Oryza sativa UMPS2 (Uridine 5'-monophosphate synthase)

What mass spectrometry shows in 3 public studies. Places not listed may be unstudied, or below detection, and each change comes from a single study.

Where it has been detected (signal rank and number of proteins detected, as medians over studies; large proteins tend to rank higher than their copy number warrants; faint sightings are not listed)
- leaf; rank 1500 of 7500 (3 studies, 1300 to 1800)
- leaf (Oryza sativa with Magnaporthe oryzae); rank 1000 of 2300 (1 study)
- seed; rank 1700 of 6000 (1 study)